# Dimethylglycine

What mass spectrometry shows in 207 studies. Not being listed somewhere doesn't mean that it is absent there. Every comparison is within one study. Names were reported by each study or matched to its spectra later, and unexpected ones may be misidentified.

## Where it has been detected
blood plasma (Homo sapiens) | 32 studies
blood serum (Mus musculus) | 14 studies
liver (Mus musculus) | 14 studies
blood serum (Homo sapiens) | 12 studies
blood plasma (Mus musculus) | 12 studies
feces (Homo sapiens) | 7 studies
urine (Homo sapiens) | 6 studies
kidney (Mus musculus) | 6 studies
cerebrospinal fluid (Homo sapiens) | 5 studies
feces (Mus musculus) | 5 studies
cecal contents (Mus musculus) | 5 studies
heart (Mus musculus) | 5 studies
K562 cells (Homo sapiens) | 4 studies
bone marrow-derived macrophages (Mus musculus) | 4 studies
gastrocnemius muscle (Mus musculus) | 4 studies
skeletal muscle (Mus musculus) | 3 studies
blood plasma (Rattus norvegicus) | 3 studies
liver (Rattus norvegicus) | 3 studies
feces (microbial community with Homo sapiens) | 3 studies
skeletal muscle (Bos taurus) | 2 studies
larva (Danio rerio) | 2 studies
cultured cells (Escherichia coli) | 2 studies
breast cancer cell lines (Homo sapiens) | 2 studies
kidney cancer cell lines (Homo sapiens) | 2 studies
liver cancer cell lines (Homo sapiens) | 2 studies
prostate cancer cell lines (Homo sapiens) | 2 studies
multiple myeloma cells (Homo sapiens) | 2 studies
platelets (Homo sapiens) | 2 studies
red blood cells (Homo sapiens) | 2 studies
blood (Homo sapiens) | 2 studies
A375 cells (Homo sapiens) | 2 studies
MDA-MB-231 cells (Homo sapiens) | 2 studies
HEK293T cells (Homo sapiens) | 2 studies
SEM cells (Homo sapiens) | 2 studies
soleus muscle (Mus musculus) | 2 studies
lung (Mus musculus) | 2 studies
spleen (Mus musculus) | 2 studies
cecum (Mus musculus) | 2 studies
colon contents (Mus musculus) | 2 studies
cerebrospinal fluid (Mus musculus) | 2 studies
infected red blood cells (Plasmodium falciparum with Homo sapiens) | 2 studies
hippocampus (Rattus norvegicus) | 2 studies
right ventricle (Rattus norvegicus) | 2 studies
cultured cells (Saccharomyces cerevisiae) | 2 studies
MDCK cells (Canis lupus familiaris) | 1 study
mother bulb (Corydalis yanhusuo) | 1 study
son bulb (Corydalis yanhusuo) | 1 study
embryo (Danio rerio) | 1 study
whole body (Drosophila melanogaster) | 1 study
whole body (Drosophila pseudoobscura) | 1 study
whole body (Drosophila sechellia) | 1 study
whole body (Drosophila simulans) | 1 study
autonomic ganglia cancer cell lines (Homo sapiens) | 1 study
biliary tract cancer cell lines (Homo sapiens) | 1 study
bone cancer cell lines (Homo sapiens) | 1 study
central nervous system cancer cell lines (Homo sapiens) | 1 study
endometrium cancer cell lines (Homo sapiens) | 1 study
haematopoietic and lymphoid cancer cell lines (Homo sapiens) | 1 study
large intestine cancer cell lines (Homo sapiens) | 1 study
lung cancer cell lines (Homo sapiens) | 1 study
esophagus cancer cell lines (Homo sapiens) | 1 study
ovary cancer cell lines (Homo sapiens) | 1 study
pancreas cancer cell lines (Homo sapiens) | 1 study
pleura cancer cell lines (Homo sapiens) | 1 study
salivary gland cancer cell lines (Homo sapiens) | 1 study
skin cancer cell lines (Homo sapiens) | 1 study
soft tissue cancer cell lines (Homo sapiens) | 1 study
stomach cancer cell lines (Homo sapiens) | 1 study
thyroid cancer cells (Homo sapiens) | 1 study
upper aerodigestive tract cancer cell lines (Homo sapiens) | 1 study
urinary tract cancer cells (Homo sapiens) | 1 study
AML cell lines (Homo sapiens) | 1 study
B-cell ALL cell lines (Homo sapiens) | 1 study
B-cell lymphoma cell lines (Homo sapiens) | 1 study
CML cell lines (Homo sapiens) | 1 study
Ewing sarcoma cell lines (Homo sapiens) | 1 study
T-cell ALL cell lines (Homo sapiens) | 1 study
T-cell lymphoma cell lines (Homo sapiens) | 1 study
bile duct cancer cell lines (Homo sapiens) | 1 study
chondrosarcoma cell lines (Homo sapiens) | 1 study
colorectal cancer cell lines (Homo sapiens) | 1 study
endometrial cancer cell lines (Homo sapiens) | 1 study
esophageal cancer cell lines (Homo sapiens) | 1 study
giant cell tumor cells (Homo sapiens) | 1 study
glioma cells (Homo sapiens) | 1 study
other leukemia cell lines (Homo sapiens) | 1 study
NSCLC cell lines (Homo sapiens) | 1 study
small cell lung cancer cells (Homo sapiens) | 1 study
Burkitt lymphoma cell lines (Homo sapiens) | 1 study
diffuse large B-cell lymphoma cell lines (Homo sapiens) | 1 study
Hodgkin lymphoma cell lines (Homo sapiens) | 1 study
medulloblastoma cell lines (Homo sapiens) | 1 study
melanoma cell lines (Homo sapiens) | 1 study
mesothelioma cell lines (Homo sapiens) | 1 study
neuroblastoma cell lines (Homo sapiens) | 1 study
osteosarcoma cell lines (Homo sapiens) | 1 study
ovarian cancer cell lines (Homo sapiens) | 1 study
pancreatic cancer cell lines (Homo sapiens) | 1 study
blood serum (Homo sapiens with Plasmodium falciparum) | 1 study
liver (Homo sapiens) | 1 study
fibroblasts (Homo sapiens) | 1 study
OVCAR-8 cells (Homo sapiens) | 1 study
NCI/ADR-RES cells (Homo sapiens) | 1 study
MCF7 cells (Homo sapiens) | 1 study
blood platelets (Homo sapiens) | 1 study
induced neurons (Homo sapiens) | 1 study
saliva (Homo sapiens) | 1 study
neutrophils (Homo sapiens) | 1 study
thyroid (Homo sapiens) | 1 study
esophagus (Homo sapiens) | 1 study
glioblastoma cells (Homo sapiens) | 1 study
BT-474 cells (Homo sapiens) | 1 study
MDA-MB-453 cells (Homo sapiens) | 1 study
T cells (Homo sapiens) | 1 study
MIA PaCa-2 cells (Homo sapiens) | 1 study
iPSC-derived microglia (Homo sapiens) | 1 study
vitreous humor (Homo sapiens) | 1 study
A375-VR cells (Homo sapiens) | 1 study
IMR-90 cells (Homo sapiens) | 1 study
MDS-L cells (Homo sapiens) | 1 study
SEM cells from CNS (Homo sapiens) | 1 study
hindbrain (Mus musculus) | 1 study
feces (Mus musculus with Bacteroides acidifaciens) | 1 study
feces (Mus musculus with Clostridia) | 1 study
feces (Mus musculus with Escherichia coli) | 1 study
hypothalamus (Mus musculus) | 1 study
nucleus accumbens (Mus musculus) | 1 study
cecal contents (Mus musculus with Clostridioides difficile) | 1 study
blood (Mus musculus) | 1 study
kidney cortex (Mus musculus) | 1 study
soft tissue sarcoma (Mus musculus) | 1 study
blood plasma (Mus musculus with Plasmodium chabaudi) | 1 study
urine (Mus musculus) | 1 study
brown adipose tissue (Mus musculus) | 1 study
macrophages (Mus musculus) | 1 study
macrophages (Mus musculus with Homo sapiens) | 1 study
red blood cells (Mus musculus) | 1 study
duodenum (Mus musculus) | 1 study
colon (Mus musculus) | 1 study
skeletal muscle (tibialis anterior) (Mus musculus) | 1 study
skeletal muscle (upper arm) (Mus musculus) | 1 study
4T1 cells (Mus musculus) | 1 study
cecum (Mus musculus with Escherichia coli) | 1 study
hematopoietic stem and progenitor cells (Mus musculus) | 1 study
cecum (Mus musculus with microbial community) | 1 study
heart ventricle (Mus musculus) | 1 study
subcutaneous adipose tissue (Mus musculus) | 1 study
cerebral cortex (Mus musculus) | 1 study
spleen B cells (Mus musculus) | 1 study
CD8+ T cells (Mus musculus) | 1 study
choroid plexus (Mus musculus) | 1 study
dorsal root ganglion (Mus musculus) | 1 study
cultured kidney cells (Mus musculus) | 1 study
small intestine (Mus musculus) | 1 study
embryonic liver (Mus musculus) | 1 study
embryonic cerebrospinal fluid (Mus musculus) | 1 study
colon mucosa (Mus musculus) | 1 study
CAR-T cells (Mus musculus) | 1 study
CD8 CAR-T cells (Mus musculus) | 1 study
microglia (Mus musculus) | 1 study
stomach contents (Mus musculus) | 1 study
proximal small intestine contents (Mus musculus) | 1 study
mid small intestine contents (Mus musculus) | 1 study
distal small intestine contents (Mus musculus) | 1 study
feces (Mus musculus with Limosilactobacillus reuteri) | 1 study
bronchoalveolar lavage fluid (Mus musculus) | 1 study
bone marrow-derived macrophages (Mus musculus with Escherichia coli) | 1 study
extensor digitorum longus muscle (Mus musculus) | 1 study
3T3-L1 cells (Mus musculus) | 1 study
brain (Mus musculus) | 1 study
CD4+ T cells (Mus musculus) | 1 study
portal vein plasma (Mus musculus) | 1 study
T cells (Mus musculus) | 1 study
rumen fluid (Ovis aries) | 1 study
gastrocnemius muscle (Rattus norvegicus) | 1 study
skeletal muscle (vastus lateralis) (Rattus norvegicus) | 1 study
heart (Rattus norvegicus) | 1 study
kidney (Rattus norvegicus) | 1 study
adrenal gland (Rattus norvegicus) | 1 study
colon (Rattus norvegicus) | 1 study
spleen (Rattus norvegicus) | 1 study
ovary (Rattus norvegicus) | 1 study
lung (Rattus norvegicus) | 1 study
small intestine (Rattus norvegicus) | 1 study
brown adipose tissue (Rattus norvegicus) | 1 study
white adipose tissue (Rattus norvegicus) | 1 study
vena cava (Rattus norvegicus) | 1 study
cultured cells (Trypanosoma brucei brucei) | 1 study
tadpole (Xenopus tropicalis) | 1 study
gut (microbial community with Mus musculus) | 1 study
cecal contents (microbial community with Mus musculus) | 1 study
open ocean surface seawater (microbial community) | 1 study
sea ice (microbial community) | 1 study
feces (microbial community with Mus musculus) | 1 study

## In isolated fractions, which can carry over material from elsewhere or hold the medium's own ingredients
culture medium (Homo sapiens) | 2 studies
HT-29 cells, culture medium (Homo sapiens) | 1 study
Caco-2 cells, culture medium (Homo sapiens) | 1 study
cardiac fibroblasts, culture medium (Homo sapiens) | 1 study
culture medium (Mus musculus) | 1 study
cultured cells, culture medium (Veillonella parvula) | 1 study

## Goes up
depression symptoms vs no depression symptoms, in postmenopausal women [plasma of postmenopausal women]: 1.5x (n=31)
fiber-rich diet vs fiber-free diet [serum of specific-pathogen-free female BALB/c mice]: 2.1x (n=4)
1% choline diet vs control diet [serum of C57BL/6J mice with orthotopic pancreatic ductal adenocarcinoma tumors]: 1.6x (n=5)
STZ plus high-fat diet (STAM) vs control at 7 weeks of age [serum of male C57BL/6 STAM-model mice at 7 weeks of age]: 2.7x (n=5)
STZ plus high-fat diet (STAM) vs control at 10 weeks of age [serum of male C57BL/6 STAM-model mice at 10 weeks of age]: 1.7x (n=5)
IL-4 (20 ng/ml, 16 h) vs untreated, in wild-type [bone marrow-derived macrophages from C57BL/6J mice]: 2.2x (n=4)
live E. coli (MOI 25, 18 h) vs untreated [bone marrow-derived macrophages from mice]: 8.4x (n=3)
heat-killed E. coli (18 h) vs untreated, in RagA knockout [bone marrow-derived macrophages from tamoxifen-induced Cre RagA knockout mice]: 3.6x (n=6)
killed Pseudomonas aeruginosa (4 h) vs untreated [bone marrow-derived macrophages from mice]: 1.8x (n=4)
bleomycin (1 week) vs saline [bronchoalveolar lavage fluid of adult male C57BL/6 mice]: 1.6x (n=6)
40 uM Fasnall plus 5 mM dimethylmalonate vs 40 uM Fasnall alone [human BT-474 breast cancer cells (intracellular metabolites)]: 1.7x (n=3)
30 h after C. difficile challenge vs before challenge [cecal content of cefoperazone-treated adult C57BL/6 mice]: 9.8x (n=7)
DSS colitis (1.5% DSS for 5 days) vs control [cecal contents of C57BL/6 mice]: quantified only in DSS colitis (n=5)
fiber-rich diet vs fiber-free diet [cecal contents of specific-pathogen-free female BALB/c mice]: quantified only in Fiber-rich (n=4)
embryonic (E14.5) CSF vs adult female CSF, both fresh [fresh cerebrospinal fluid of CD-1 mice vs fresh cerebrospinal fluid of adult CD-1 mice]: quantified only in Embryo fresh (n=4)
embryonic (E14.5) CSF vs adult male CSF, both fresh [fresh cerebrospinal fluid of CD-1 mice vs fresh cerebrospinal fluid of adult CD-1 mice]: quantified only in Embryo fresh (n=4)
embryonic (E14.5) CSF vs adult female CSF, both frozen [frozen cerebrospinal fluid of CD-1 mice vs frozen cerebrospinal fluid of adult CD-1 mice]: quantified only in Embryo frozen (n=4)
start of consolidation II vs diagnosis before treatment [cerebrospinal fluid of pediatric acute lymphoblastic leukemia patients]: 2.2x (n=57)
15 h methionine removal vs 0 h (methionine-supplemented) [met6 knockout Saccharomyces cerevisiae CEN.PK cells]: 4.7x (n=3)
4 h after SAM withdrawal vs 0 h [SAM1 SAM2 double-knockout Saccharomyces cerevisiae cells (CEN.PK)]: 3.1x (n=3)
6 h after SAM withdrawal vs 0 h [SAM1 SAM2 double-knockout Saccharomyces cerevisiae cells (CEN.PK)]: 8.8x (n=3)
15 h after SAM withdrawal vs 0 h [SAM1 SAM2 double-knockout Saccharomyces cerevisiae cells (CEN.PK)]: 59x (n=3)
PP2Cm conditional knockout vs control [L4-L5 dorsal root ganglia of adult mice injected with AAV9-Pirt]: 2.7x (n=6)
grain-based chow vs low-fiber purified diet, both with anti-PD-1 [feces of female C57BL/6J mice bearing subcutaneous tumors]: 1.7x (n=6)
high-cellulose purified diet with 8% inulin vs low-fiber purified diet, both with anti-PD-1 [feces of female C57BL/6J mice bearing subcutaneous tumors]: 2.9x (n=6)
LPS (3 mg/kg, 18 h) vs sham control [hearts of young adult (10-week-old) male C57BL/6J mice]: 2.2x (n=6)
SDHB knockout vs wild type [human HEK293T cells]: 2.1x (n=6)
100 nM folic acid vs 2,000 nM folic acid (6 days) [human K562 cells cultured in RPMI]: 1.6x (n=4)
high-fat diet with 1.5% BHA vs high-fat diet alone [liver of adult male and female C57BL/6J mice]: 1.6x (n=14)
beta-thalassemia model vs wild type [liver of aged mice vs liver of aged C57BL/6 mice]: 1.5x (n=9)
Berkeley sickle cell model vs wild type [liver of aged mice vs liver of aged C57BL/6 mice]: 1.7x (n=8)
11 Gy irradiation vs not irradiated, after iron dextran infusion [red blood cells of mice]: 1.6x (n=5)
E8I-Cre ATF4 transgene expression vs no-Cre control [CD3/CD28-activated OT-1 T cells from mouse splenocytes]: 1.6x (n=4)
31-day-old vs 5-day-old females [whole adult Drosophila melanogaster flies]: 2.6x (n=3)

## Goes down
day 7 of differentiation vs day 0, control siRNA [mouse 3T3-L1 cells]: 1.5x (n=3)
high-fat diet with placebo vs chow diet [plasma of 129S6/SvEvTac mice from Taconic Farms]: 1.7x (n=4)
enteral nutrition diet vs omnivore diet, day 5 [blood plasma of healthy adult volunteers]: 1.6x (n=9)
antibiotic cocktail vs normal drinking water, both exposed to air [serum of adult male C57BL/6J mice]: 1.6x (n=7)
TgLC vs TgL mice after tamoxifen, both fed [serum of adult mice]: 2x (n=4)
SLC25A48 knockout vs control [serum of adult male mice fed standard chow and fasted for 4 h]: 5.4x (n=8)
ApoE knockout vs wild type, both untreated [bone marrow-derived macrophages from C57BL/6J mice]: quantified only in WT untreated (n=4)
heat-killed vs live E. coli (MOI 25, 18 h) [bone marrow-derived macrophages from mice]: 2.2x (n=3)
5 uM Fasnall vs untreated [human BT-474 breast cancer cells (intracellular metabolites)]: 1.8x (n=3)
high-fat diet (placebo water) vs chow diet [cecal contents of 129S1/SvImJ mice]: 5x (n=4)
high-fat diet (placebo water) vs chow diet [cecal contents of 129S6/SvEvTac mice]: 3.1x (n=4)
amoxicillin vs vehicle [luminal contents of the cecum of C57BL/6 mice]: 6.8x (n=6)
11 Gy irradiation vs not irradiated, both after saline infusion [colon of mice]: 1.9x (n=4)
amoxicillin vs vehicle [luminal contents of the colon of C57BL/6 mice]: 3.4x (n=5)
Escherichia coli colonization vs germ-free [feces of germ-free C57BL/6 mice]: 4.2x (n=3)
high-cellulose purified diet vs low-fiber purified diet, both with anti-PD-1 [feces of female C57BL/6J mice bearing subcutaneous tumors]: 2.1x (n=6)
5 days low serum vs standard culture, patient fibroblasts [cultured human fibroblasts from patients]: 4.2x (n=7)
5 days low serum vs standard culture, control fibroblasts [cultured human fibroblasts from patients]: 3.9x (n=7)
CHCHD10 S55L mutant vs wild type at 125 days [heart tissue of mice]: 2.7x (n=6)
CHCHD10 S55L mutant vs wild type at 225 days [heart tissue of mice]: 1.6x (n=5)
TB-peptide after LPS vs LPS alone (3 mg/kg LPS, 18 h) [hearts of young adult (10-week-old) male C57BL/6J mice]: 1.8x (n=6)
Ndufs4 knockout vs wild type [white quadriceps muscle of male mice aged 45-50 days]: 2.6x (n=19)
Ndufs4 knockout vs wild type [soleus muscle of male mice aged 45-50 days after overnight fasting]: 2.8x (n=18)
7 Gy irradiation vs not irradiated, both saline-infused [spleen of mice]: 5x (n=4)
8 Gy irradiation vs not irradiated, both saline-infused [spleen of mice]: 6x (n=4)
9 Gy irradiation vs not irradiated, both saline-infused [spleen of mice]: 4.7x (n=4)
10 Gy irradiation vs not irradiated, both saline-infused [spleen of mice]: 5.1x (n=4); this study has 5 more such comparisons
Berkeley sickle cell disease model vs wild type [spleen of aged C57BL/6 mice]: 3.2x (n=8)
HbbTh3/+ beta-thalassemia model vs wild type [spleen of aged C57BL/6 mice]: 2.4x (n=9)
Ndufs4 knockout vs wild type [urine of fasted male mice]: 9.2x (n=25)

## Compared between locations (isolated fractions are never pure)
kidney vs liver [Mus musculus]: 8.9x lower (n=3)
liver vs kidney [Mus musculus]: 7.5x higher (n=3)
portal vein vs cardiac plasma, 129S1 mice [Mus musculus]: 1.7x lower (n=6)
portal vein vs cardiac plasma, 129S6 mice [Mus musculus]: 1.7x lower (n=6)